## bpnt1 – 3'(2'), 5'-bisphosphate nucleotidase 1, Xenopus tropicalis

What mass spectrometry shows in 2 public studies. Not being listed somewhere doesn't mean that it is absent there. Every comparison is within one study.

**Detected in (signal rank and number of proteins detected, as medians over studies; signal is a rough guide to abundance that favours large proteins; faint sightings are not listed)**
- back skin | no. 800 of 2100 (1 study)
- toe tip | no. 1000 of 2300 (1 study)
- toe tip with claw | no. 1100 of 2100 (1 study)
- embryo | no. 1100 of 1900 (1 study)

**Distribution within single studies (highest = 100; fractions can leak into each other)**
- back skin 100, toe tip 55, toe tip with claw 44

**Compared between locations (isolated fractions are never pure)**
- clawless outer toe tips vs back skin [Xenopus tropicalis]: 1.8× lower (n=3)
- clawed inner toe tips vs back skin [Xenopus tropicalis]: 2.2× lower (n=3)